# Protein abundance in wild-type human SNU475 hepatocarcinoma cells [1-341 of 1024]

SNU475 is a human hepatocellular carcinoma cell line with a mesenchymal, poorly differentiated character. These are the unmodified parental cells, with peroxiredoxin 6 (PRDX6) intact, grown in standard serum-containing medium and lysed whole for label-free proteomics. They served as the reference for a PRDX6 knockout made from the same line.

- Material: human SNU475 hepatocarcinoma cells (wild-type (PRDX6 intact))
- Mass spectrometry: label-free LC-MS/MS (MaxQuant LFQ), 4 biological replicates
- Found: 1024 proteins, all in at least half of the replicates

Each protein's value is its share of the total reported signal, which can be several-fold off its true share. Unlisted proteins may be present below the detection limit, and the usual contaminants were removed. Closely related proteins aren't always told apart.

Actin, cytoplasmic 2 (ACTG1) [P63261]: 10%; Glutathione S-transferase P (GSTP1) [P09211]: 4.7%; Aldo-keto reductase family 1 member B10 (AKR1B10) [O60218]: 3.7%; Heat shock protein beta-1 (HSPB1) [P04792]: 3.1%; Actin, cytoplasmic 1 (ACTB) [P60709]: 3%; Tubulin alpha-1B chain (TUBA1B) [P68363]: 2.7%; Vimentin (VIM) [P08670]: 2.4%; Alpha-enolase (ENO1) [P06733]: 2.4%; Glyceraldehyde-3-phosphate dehydrogenase (GAPDH) [P04406]: 2.3%; Tubulin beta-4B chain (TUBB4B) [P68371]: 1.4%; Galectin-1 (LGALS1) [P09382]: 1.2%; Elongation factor 1-alpha 1 (EEF1A1/EEF1A1P5) [P68104]: 1.2%; Heat shock protein HSP 90-beta (HSP90AB1) [P08238]: 1.1%; Tubulin beta chain (TUBB) [P07437]: 1%; 6-phosphogluconate dehydrogenase, decarboxylating (PGD) [P52209]: 1%; Heat shock cognate 71 kDa protein (HSPA8) [P11142]: 0.97%; Aldo-keto reductase family 1 member C1 (AKR1C1) [Q04828]: 0.85%; Prolyl endopeptidase (PREP) [P48147]: 0.85%; L-lactate dehydrogenase A chain (LDHA) [P00338]: 0.82%; Pyruvate kinase PKM (PKM) [P14618]: 0.81%; Tropomyosin 3 (TPM3) [A0A087WWU8]: 0.77%; Fructose-bisphosphate aldolase A (ALDOA) [P04075]: 0.71%; Keratin, type I cytoskeletal 18 (KRT18) [P05783]: 0.71%; Filamin A (FLNA) [Q60FE5]: 0.7%; Transketolase (TKT) [P29401]: 0.68%.
Aldo-keto reductase family 1 member C3 (AKR1C3) [P42330]: 0.64%; Glucose-6-phosphate 1-dehydrogenase (G6PD) [P11413]: 0.62%; Tropomyosin alpha-4 chain (TPM4) [P67936]: 0.62%; NAD(P)H dehydrogenase [quinone] 1 (NQO1) [P15559]: 0.61%; Phosphoglycerate kinase 1 (PGK1) [P00558]: 0.59%; Cofilin-1 (CFL1) [P23528]: 0.59%; 14-3-3 protein zeta/delta (YWHAZ) [P63104]: 0.58%; Alpha-actinin-4 (ACTN4) [O43707]: 0.58%; Profilin-1 (PFN1) [P07737]: 0.54%; Ubiquitin-ribosomal protein eS31 fusion protein (RPS27A/UBC) [P62979]: 0.5%; Keratin, type II cytoskeletal 8 (KRT8) [P05787]: 0.44%; Thioredoxin reductase 1, cytoplasmic (TXNRD1) [Q16881]: 0.44%; Peroxiredoxin-1 (PRDX1) [Q06830]: 0.4%; Glucose-6-phosphate isomerase (GPI) [P06744]: 0.39%; Ferritin light chain (FTL) [P02792]: 0.38%; Chloride intracellular channel protein 1 (CLIC1) [O00299]: 0.37%; Peroxiredoxin-6 (PRDX6) [P30041]: 0.37%; Peptidyl-prolyl cis-trans isomerase A (PPIA) [P62937]: 0.35%; Triosephosphate isomerase (TPI1) [P60174]: 0.35%; Ubiquitin-like modifier-activating enzyme 1 (UBA1) [P22314]: 0.35%; Destrin (DSTN) [P60981]: 0.34%; Phosphoglycerate mutase 1 (PGAM1) [P18669]: 0.33%; Transaldolase (TALDO1) [P37837]: 0.33%; Elongation factor 2 (EEF2) [P13639]: 0.3%; Small ribosomal subunit protein uS7 (RPS5) [P46782]: 0.3%.
14-3-3 protein epsilon (YWHAE) [P62258]: 0.29%; Small ribosomal subunit protein uS2 (RPSA/RPSA2) [P08865]: 0.29%; Rho GDP-dissociation inhibitor 1 (ARHGDIA) [P52565]: 0.28%; Myosin light polypeptide 6 (MYL6) [P60660]: 0.26%; Prothymosin alpha (PTMA) [P06454]: 0.25%; Heat shock protein HSP 90-alpha (HSP90AA1) [P07900]: 0.25%; Rab GDP dissociation inhibitor beta (GDI2) [P50395]: 0.25%; 14-3-3 protein theta (YWHAQ) [P27348]: 0.25%; 14-3-3 protein gamma (YWHAG) [P61981]: 0.25%; Nucleoside diphosphate kinase (NME1-NME2) [Q32Q12]: 0.24%; Large ribosomal subunit protein P1 (RPLP1) [P05386]: 0.24%; Tubulin alpha-1A chain (TUBA1A) [Q71U36]: 0.22%; Transcription intermediary factor 1-beta (TRIM28) [Q13263]: 0.22%; Myosin-9 (MYH9) [P35579]: 0.22%; Large ribosomal subunit protein uL23 (RPL23A) [P62750]: 0.21%; T-complex protein 1 subunit beta (CCT2) [P78371]: 0.21%; Eukaryotic initiation factor 4A-I (EIF4A1) [P60842]: 0.21%; Thioredoxin (TXN) [P10599]: 0.21%; Importin subunit beta-1 (KPNB1) [Q14974]: 0.2%; Aldehyde dehydrogenase 1A1 (ALDH1A1) [P00352]: 0.2%; Protein disulfide-isomerase A6 (PDIA6) [Q15084]: 0.2%; Actin, alpha cardiac muscle 1 (ACTC1/ACTA2/ACTA1/…) [P68032]: 0.2%; Protein disulfide-isomerase A3 (PDIA3) [P30101]: 0.2%; Macrophage migration inhibitory factor (MIF) [P14174]: 0.19%; Endoplasmic reticulum chaperone BiP (HSPA5) [P11021]: 0.19%.
Ubiquitin carboxyl-terminal hydrolase isozyme L1 (UCHL1) [P09936]: 0.19%; Elongation factor 1-delta (EEF1D) [P29692]: 0.19%; Tubulin beta-2A chain (TUBB2A) [Q13885]: 0.19%; Adenylyl cyclase-associated protein 1 (CAP1) [Q01518]: 0.19%; Nucleolin (NCL) [P19338]: 0.19%; Filamin-C (FLNC) [Q14315]: 0.18%; Calreticulin (CALR) [P27797]: 0.18%; Coronin-1B (CORO1B) [Q9BR76]: 0.17%; Transitional endoplasmic reticulum ATPase (VCP) [P55072]: 0.17%; Small ribosomal subunit protein eS17 (RPS17) [P08708]: 0.17%; Heterogeneous nuclear ribonucleoprotein H (HNRNPH1) [P31943]: 0.17%; Annexin A2 (ANXA2/ANXA2P2) [P07355]: 0.17%; Tubulin alpha-1C chain (TUBA1C) [Q9BQE3]: 0.17%; Superoxide dismutase [Cu-Zn] (SOD1) [P00441]: 0.17%; Glutathione reductase, mitochondrial (GSR) [P00390]: 0.16%; 14-3-3 protein beta/alpha (YWHAB) [P31946]: 0.15%; 14-3-3 protein eta (YWHAH) [Q04917]: 0.15%; Endoplasmin (HSP90B1) [P14625]: 0.15%; Serine/threonine-protein phosphatase 2A 65 kDa regulatory subunit A alpha isoform (PPP2R1A) [P30153]: 0.15%; Proteasome subunit alpha type-2 (PSMA2) [P25787]: 0.15%; UDP-glucose 6-dehydrogenase (UGDH) [O60701]: 0.15%; Large ribosomal subunit protein uL4 (RPL4) [P36578]: 0.15%; Tubulin beta-6 chain (TUBB6) [Q9BUF5]: 0.15%; Clathrin heavy chain 1 (CLTC) [Q00610]: 0.15%; Small ribosomal subunit protein eS12 (RPS12) [P25398]: 0.14%.
Talin-1 (TLN1) [Q9Y490]: 0.14%; Moesin (MSN) [P26038]: 0.14%; WD repeat-containing protein 1 (WDR1) [O75083]: 0.14%; Nucleophosmin (NPM1) [P06748]: 0.14%; Elongation factor 1-gamma (EEF1G) [P26641]: 0.14%; Liver carboxylesterase 1 (CES1) [P23141]: 0.14%; SH3 domain-binding glutamic acid-rich-like protein 3 (SH3BGRL3) [Q9H299]: 0.14%; Isocitrate dehydrogenase [NADP] cytoplasmic (IDH1) [O75874]: 0.14%; Y-box-binding protein 1 (YBX1) [P67809]: 0.14%; T-complex protein 1 subunit alpha (TCP1) [P17987]: 0.13%; Parkinson disease protein 7 (PARK7) [Q99497]: 0.13%; Nicotinamide phosphoribosyltransferase (NAMPT) [P43490]: 0.13%; Heat shock 70 kDa protein 1A (HSPA1A/HSPA1B) [P0DMV8]: 0.13%; Small ribosomal subunit protein eS7 (RPS7) [P62081]: 0.13%; Chloride intracellular channel protein 4 (CLIC4) [Q9Y696]: 0.13%; Plectin (PLEC) [Q15149]: 0.13%; T-complex protein 1 subunit eta (CCT7) [Q99832]: 0.13%; Protein disulfide-isomerase (P4HB) [P07237]: 0.13%; X-ray repair cross-complementing protein 6 (XRCC6) [P12956]: 0.13%; Annexin A1 (ANXA1) [P04083]: 0.12%; Heat shock 70 kDa protein 4 (HSPA4) [P34932]: 0.12%; Prostaglandin reductase 1 (PTGR1) [Q14914]: 0.12%; Sulfotransferase 1A1 (SULT1A1/SULT1A2) [P50225]: 0.12%; Fatty acid synthase (FASN) [P49327]: 0.12%; Proteasome subunit alpha type-5 (PSMA5) [P28066]: 0.12%.
F-actin-capping protein subunit alpha-1 (CAPZA1) [P52907]: 0.12%; Nucleosome assembly protein 1-like 1 (NAP1L1) [P55209]: 0.12%; Myosin-14 (MYH14) [Q7Z406]: 0.11%; Ribonuclease inhibitor (RNH1) [P13489]: 0.11%; Fascin (FSCN1) [Q16658]: 0.11%; Microtubule-associated protein 1B (MAP1B) [P46821]: 0.11%; Small ribosomal subunit protein uS13 (RPS18) [P62269]: 0.11%; T-complex protein 1 subunit theta (CCT8) [P50990]: 0.11%; Malate dehydrogenase, cytoplasmic (MDH1) [P40925]: 0.11%; Myosin regulatory light chain 12B (MYL12B/MYL12A) [O14950]: 0.1%; T-complex protein 1 subunit delta (CCT4) [P50991]: 0.1%; Adenosine 5'-monophosphoramidase HINT1 (HINT1) [P49773]: 0.1%; Histone H2A type 2-A (H2AC18/H2AC11/H2AC14/…) [Q6FI13]: 0.1%; Protein S100-A6 (S100A6) [P06703]: 0.1%; Polypyrimidine tract-binding protein 1 (PTBP1) [P26599]: 0.1%; T-complex protein 1 subunit zeta (CCT6A) [P40227]: 0.1%; Alpha-crystallin B chain (CRYAB) [P02511]: 0.1%; Gelsolin (GSN) [P06396]: 0.099%; T-complex protein 1 subunit gamma (CCT3) [P49368]: 0.098%; Small ribosomal subunit protein eS1 (RPS3A) [P61247]: 0.097%; Obg-like ATPase 1 (OLA1) [Q9NTK5]: 0.097%; Aldo-keto reductase family 1 member C2 (AKR1C2) [P52895]: 0.097%; Stress-induced-phosphoprotein 1 (STIP1) [P31948]: 0.097%; Peroxiredoxin-5, mitochondrial (PRDX5) [P30044]: 0.096%; Carbonyl reductase [NADPH] 1 (CBR1) [P16152]: 0.096%.
Glycine--tRNA ligase (GARS1) [P41250]: 0.096%; Bifunctional phosphoribosylaminoimidazole carboxylase/phosphoribosylaminoimidazole succinocarboxamide synthetase (PAICS) [P22234]: 0.096%; Vinculin (VCL) [P18206]: 0.093%; Heterogeneous nuclear ribonucleoprotein F (HNRNPF) [P52597]: 0.093%; Major vault protein (MVP) [Q14764]: 0.093%; Lupus La protein (SSB) [P05455]: 0.092%; F-actin-capping protein subunit beta (CAPZB) [P47756]: 0.092%; Calmodulin-3 (CALM3/CALM2/CALM1) [P0DP25]: 0.091%; T-complex protein 1 subunit epsilon (CCT5) [P48643]: 0.09%; Small ribosomal subunit protein eS26 (RPS26/RPS26P11) [P62854]: 0.089%; Dihydropyrimidinase-related protein 2 (DPYSL2) [Q16555]: 0.089%; Lysine--tRNA ligase (KARS1) [Q15046]: 0.088%; Hsp90 co-chaperone Cdc37 (CDC37) [Q16543]: 0.088%; Large ribosomal subunit protein uL11 (RPL12) [P30050]: 0.088%; Tryptophan--tRNA ligase, cytoplasmic (WARS1) [P23381]: 0.087%; Thioredoxin domain-containing protein 5 (TXNDC5) [Q8NBS9]: 0.087%; Large ribosomal subunit protein eL8 (RPL7A) [P62424]: 0.087%; Fumarate hydratase, mitochondrial (FH) [P07954]: 0.086%; Large ribosomal subunit protein uL10 (RPLP0/RPLP0P6) [P05388]: 0.086%; Small ribosomal subunit protein uS3 (RPS3) [P23396]: 0.086%; Large ribosomal subunit protein eL30 (RPL30) [P62888]: 0.086%; D-3-phosphoglycerate dehydrogenase (PHGDH) [O43175]: 0.083%; Sequestosome-1 (SQSTM1) [Q13501]: 0.082%; Glutamate--cysteine ligase regulatory subunit (GCLM) [P48507]: 0.081%; PDZ and LIM domain protein 1 (PDLIM1) [O00151]: 0.081%.
Proteasome subunit beta type-2 (PSMB2) [P49721]: 0.081%; Alpha-actinin-1 (ACTN1) [P12814]: 0.079%; Small ribosomal subunit protein RACK1 (RACK1) [P63244]: 0.077%; AH receptor-interacting protein (AIP) [O00170]: 0.077%; Farnesyl pyrophosphate synthase (FDPS) [P14324]: 0.077%; Perilipin-3 (PLIN3) [O60664]: 0.076%; 26S proteasome non-ATPase regulatory subunit 11 (PSMD11) [O00231]: 0.076%; Small ribosomal subunit protein eS25 (RPS25) [P62851]: 0.076%; Synaptic vesicle membrane protein VAT-1 homolog (VAT1) [Q99536]: 0.074%; Acetyl-CoA acetyltransferase, cytosolic (ACAT2) [Q9BWD1]: 0.074%; Multifunctional protein CAD (CAD) [P27708]: 0.074%; ADP-sugar pyrophosphatase (NUDT5) [Q9UKK9]: 0.074%; Large ribosomal subunit protein uL5 (RPL11) [P62913]: 0.074%; Poly(rC)-binding protein 1 (PCBP1) [Q15365]: 0.073%; Serine/threonine-protein phosphatase 2A catalytic subunit alpha isoform (PPP2CA) [P67775]: 0.073%; Carbonyl reductase [NADPH] 3 (CBR3) [O75828]: 0.073%; Small ribosomal subunit protein eS4, X isoform (RPS4X) [P62701]: 0.073%; Large ribosomal subunit protein uL1 (RPL10A) [P62906]: 0.073%; Small ribosomal subunit protein eS19 (RPS19) [P39019]: 0.073%; Small ribosomal subunit protein eS8 (RPS8) [P62241]: 0.072%; Rab GDP dissociation inhibitor alpha (GDI1) [P31150]: 0.072%; Large ribosomal subunit protein eL21 (RPL21) [P46778]: 0.072%; Exportin-2 (CSE1L) [P55060]: 0.072%; Small ribosomal subunit protein uS11 (RPS14) [P62263]: 0.071%; Serpin H1 (SERPINH1) [P50454]: 0.071%.
Coatomer subunit gamma-1 (COPG1) [Q9Y678]: 0.071%; ATP-dependent 6-phosphofructokinase, platelet type (PFKP) [Q01813]: 0.071%; Ras GTPase-activating-like protein IQGAP1 (IQGAP1) [P46940]: 0.07%; Phenylalanine--tRNA ligase alpha subunit (FARSA) [Q9Y285]: 0.069%; Annexin A5 (ANXA5) [P08758]: 0.069%; Vacuolar protein sorting-associated protein VTA1 homolog (VTA1) [Q9NP79]: 0.069%; Tropomyosin alpha-1 chain (TPM1) [P09493]: 0.069%; Filamin-B (FLNB) [O75369]: 0.069%; Acyl-CoA-binding protein (DBI) [P07108]: 0.068%; Polyadenylate-binding protein 1 (PABPC1) [P11940]: 0.068%; Hsc70-interacting protein (ST13/ST13P5/ST13P4) [P50502]: 0.068%; Large ribosomal subunit protein uL14 (RPL23) [P62829]: 0.068%; Large ribosomal subunit protein uL3 (RPL3) [P39023]: 0.068%; Arginine--tRNA ligase, cytoplasmic (RARS1) [P54136]: 0.068%; Ras-related protein Rab-1B (RAB1B) [Q9H0U4]: 0.067%; Large ribosomal subunit protein eL22 (RPL22) [P35268]: 0.067%; Vigilin (HDLBP) [Q00341]: 0.067%; Profilin (PFN2) [C9J0J7]: 0.067%; Nuclear autoantigenic sperm protein (NASP) [P49321]: 0.067%; Protein-glutamine gamma-glutamyltransferase 2 (TGM2) [P21980]: 0.066%; Small ribosomal subunit protein eS10 (RPS10) [P46783]: 0.066%; Acidic leucine-rich nuclear phosphoprotein 32 family member A (ANP32A) [P39687]: 0.065%; Bifunctional purine biosynthesis protein ATIC (ATIC) [P31939]: 0.065%; Proliferating cell nuclear antigen (PCNA) [P12004]: 0.065%; Adenosylhomocysteinase (AHCY) [P23526]: 0.064%.
26S proteasome regulatory subunit 6B (PSMC4) [P43686]: 0.064%; SERPINE1 mRNA-binding protein 1 (SERBP1) [Q8NC51]: 0.064%; Lactoylglutathione lyase (GLO1) [Q04760]: 0.064%; 26S proteasome regulatory subunit 6A (PSMC3) [P17980]: 0.064%; Aspartate aminotransferase, cytoplasmic (GOT1) [P17174]: 0.063%; Aldo-keto reductase family 1 member A1 (AKR1A1) [P14550]: 0.063%; Actin-related protein 3 (ACTR3) [P61158]: 0.063%; Large ribosomal subunit protein P2 (RPLP2) [P05387]: 0.063%; Spectrin alpha chain, non-erythrocytic 1 (SPTAN1) [Q13813]: 0.063%; GTP-binding nuclear protein Ran (RAN) [P62826]: 0.062%; Flavin reductase (NADPH) (BLVRB) [P30043]: 0.062%; Heterogeneous nuclear ribonucleoprotein U (HNRNPU) [Q00839]: 0.062%; F-actin-capping protein subunit alpha-2 (CAPZA2) [P47755]: 0.062%; Proteasome subunit alpha type-3 (PSMA3) [P25788]: 0.061%; Small ribosomal subunit protein uS10 (RPS20) [P60866]: 0.061%; Signal transducer and activator of transcription 1-alpha/beta (STAT1) [P42224]: 0.061%; V-type proton ATPase catalytic subunit A (ATP6V1A) [P38606]: 0.06%; Large ribosomal subunit protein eL29 (RPL29) [P47914]: 0.06%, found in 3 of 4; S-adenosylmethionine synthase isoform type-2 (MAT2A) [P31153]: 0.06%; Proteasome subunit alpha type-7 (PSMA7) [O14818]: 0.06%; 60 kDa heat shock protein, mitochondrial (HSPD1) [P10809]: 0.059%; Coatomer subunit alpha (COPA) [P53621]: 0.059%; Tubulin beta-3 chain (TUBB3) [Q13509]: 0.059%; Glutathione S-transferase Mu 3 (GSTM3) [P21266]: 0.059%; D-dopachrome decarboxylase (DDT/DDTL) [P30046]: 0.059%.
Nuclear transport factor 2 (NUTF2) [P61970]: 0.058%; Cystatin-B (CSTB) [P04080]: 0.058%; Transforming protein RhoA (RHOA) [P61586]: 0.058%; Elongation factor 1-beta (EEF1B2) [P24534]: 0.058%; Small ribosomal subunit protein uS5 (RPS2) [P15880]: 0.057%; Acidic leucine-rich nuclear phosphoprotein 32 family member B (ANP32B) [Q92688]: 0.057%, found in 3 of 4; Proteasome subunit alpha type-1 (PSMA1) [P25786]: 0.057%; Proteasome subunit alpha type-6 (PSMA6) [P60900]: 0.055%; Heterogeneous nuclear ribonucleoprotein K (HNRNPK) [P61978]: 0.055%; Testis-specific Y-encoded protein 2 (TSPY2/TSPY9/TSPY10/…) [A6NKD2]: 0.054%; Tropomyosin beta chain (TPM2) [P07951]: 0.054%, found in 3 of 4; Tubulin alpha-4A chain (TUBA4A) [P68366]: 0.054%; Large ribosomal subunit protein uL15 (RPL27A) [P46776]: 0.054%; UTP--glucose-1-phosphate uridylyltransferase (UGP2) [Q16851]: 0.054%; Glutaredoxin-3 (GLRX3) [O76003]: 0.054%; Eukaryotic translation initiation factor 6 (EIF6) [P56537]: 0.054%; Plastin-3 (PLS3) [P13797]: 0.054%; 26S proteasome non-ATPase regulatory subunit 5 (PSMD5) [Q16401]: 0.053%; 1,4-alpha-glucan-branching enzyme (GBE1) [Q04446]: 0.053%; Proteasome subunit beta type-3 (PSMB3) [P49720]: 0.053%; Kinesin-1 heavy chain (KIF5B) [P33176]: 0.053%; COP9 signalosome complex subunit 3 (COPS3) [Q9UNS2]: 0.053%; Adenine phosphoribosyltransferase (APRT) [P07741]: 0.053%; Synaptotagmin binding cytoplasmic RNA interacting protein (SYNCRIP) [A0A7I2YQN2]: 0.052%; Aminopeptidase B (RNPEP) [Q9H4A4]: 0.052%.
ATP-citrate synthase (ACLY) [P53396]: 0.052%; 26S proteasome non-ATPase regulatory subunit 4 (PSMD4) [P55036]: 0.052%; Large ribosomal subunit protein eL31 (RPL31) [P62899]: 0.052%; Coronin-1C (CORO1C) [Q9ULV4]: 0.051%; Phosphatidylethanolamine-binding protein 1 (PEBP1) [P30086]: 0.051%; Alpha-centractin (ACTR1A) [P61163]: 0.051%; Valine--tRNA ligase (VARS1) [P26640]: 0.051%; Large ribosomal subunit protein uL30 (RPL7) [P18124]: 0.051%; 26S proteasome non-ATPase regulatory subunit 6 (PSMD6) [Q15008]: 0.051%; Glutathione synthetase (GSS) [P48637]: 0.05%; Staphylococcal nuclease domain-containing protein 1 (SND1) [Q7KZF4]: 0.049%; Small ubiquitin-related modifier 2 (SUMO2) [P61956]: 0.049%; Microtubule-associated protein 4 (MAP4) [P27816]: 0.049%; Protein SET (SET/SETSIP) [Q01105]: 0.049%; Large ribosomal subunit protein eL27 (RPL27) [P61353]: 0.049%; Trifunctional purine biosynthetic protein adenosine-3 (GART) [P22102]: 0.048%; Histidine--tRNA ligase, cytoplasmic (HARS1) [P12081]: 0.048%; Ubiquitin carboxyl-terminal hydrolase 14 (USP14) [P54578]: 0.047%; Adenylosuccinate synthetase isozyme 2 (ADSS2) [P30520]: 0.047%; Ran-specific GTPase-activating protein (RANBP1) [P43487]: 0.047%; Malate dehydrogenase, mitochondrial (MDH2) [P40926]: 0.047%; Bifunctional glutamate/proline--tRNA ligase (EPRS1) [P07814]: 0.047%; 26S proteasome regulatory subunit 7 (PSMC2) [P35998]: 0.047%; Ubiquitin thioesterase OTUB1 (OTUB1) [Q96FW1]: 0.047%; Oligoribonuclease, mitochondrial (REXO2) [Q9Y3B8]: 0.046%.
Heterogeneous nuclear ribonucleoprotein M (HNRNPM) [P52272]: 0.046%; Neutral alpha-glucosidase AB (GANAB) [Q14697]: 0.046%; DNA replication licensing factor MCM3 (MCM3) [P25205]: 0.046%; Stathmin (STMN1) [P16949]: 0.045%; Cathepsin D (CTSD) [P07339]: 0.045%; Small ribosomal subunit protein uS15 (RPS13) [P62277]: 0.045%; Proteasomal ubiquitin receptor ADRM1 (ADRM1) [Q16186]: 0.045%; Heterogeneous nuclear ribonucleoproteins A2/B1 (HNRNPA2B1) [P22626]: 0.045%; Glutathione S-transferase Mu 1 (GSTM1/GSTM4) [P09488]: 0.045%; Src substrate cortactin (CTTN) [Q14247]: 0.045%; Small ribosomal subunit protein eS21 (RPS21) [P63220]: 0.045%; Alanine--tRNA ligase, cytoplasmic (AARS1) [P49588]: 0.045%; G antigen 13 (GAGE13/GAGE2D/GAGE2A/…) [Q4V321]: 0.045%, found in 3 of 4; Protein disulfide-isomerase A4 (PDIA4) [P13667]: 0.044%; 26S proteasome non-ATPase regulatory subunit 14 (PSMD14) [O00487]: 0.044%; Cytoplasmic dynein 1 heavy chain 1 (DYNC1H1) [Q14204]: 0.044%; Proteasome subunit alpha type-4 (PSMA4) [P25789]: 0.044%; Histone H2B type 2-F (H2BC18/H2BC14/H2BC9/…) [Q5QNW6]: 0.044%; Nuclear migration protein nudC (NUDC) [Q9Y266]: 0.043%; RuvB-like 1 (RUVBL1) [Q9Y265]: 0.043%; Proteasome activator complex subunit 2 (PSME2) [Q9UL46]: 0.043%; Poly(rC)-binding protein 2 (PCBP2) [Q15366]: 0.043%; X-ray repair cross-complementing protein 5 (XRCC5) [P13010]: 0.043%; Ubiquilin-1 (UBQLN1) [Q9UMX0]: 0.043%; Inosine-5'-monophosphate dehydrogenase 2 (IMPDH2) [P12268]: 0.043%.
Proliferation-associated protein 2G4 (PA2G4) [Q9UQ80]: 0.042%; 26S proteasome regulatory subunit 4 (PSMC1) [P62191]: 0.042%; Small ribosomal subunit protein uS17 (RPS11) [P62280]: 0.042%; Dipeptidyl peptidase 3 (DPP3) [Q9NY33]: 0.042%; Cullin-associated NEDD8-dissociated protein 1 (CAND1) [Q86VP6]: 0.042%; Ras GTPase-activating protein-binding protein 1 (G3BP1) [Q13283]: 0.042%; Myotrophin (MTPN) [P58546]: 0.042%; Hepatoma-derived growth factor (HDGF) [P51858]: 0.042%; Histone-binding protein RBBP7 (RBBP7) [Q16576]: 0.042%; Fatty acid-binding protein 5 (FABP5) [Q01469]: 0.042%; Small ribosomal subunit protein eS6 (RPS6) [P62753]: 0.041%; DNA replication licensing factor MCM4 (MCM4) [P33991]: 0.041%; Serpin B6 (SERPINB6) [P35237]: 0.041%; 26S proteasome non-ATPase regulatory subunit 12 (PSMD12) [O00232]: 0.041%; Spliceosome RNA helicase DDX39B (DDX39B) [Q13838]: 0.041%; Fructose-bisphosphate aldolase C (ALDOC) [P09972]: 0.041%.

Besides actin, tubulin and glycolytic enzymes, the most abundant proteins include many detoxification and antioxidant enzymes typical of NRF2 activity, such as GSTP1, AKR1B10, AKR1C1, AKR1C3, NQO1, TXNRD1 and the pentose phosphate enzymes G6PD and PGD. Vimentin is prominent, as expected for a mesenchymal line, while the epithelial keratins 8 and 18 are also detected.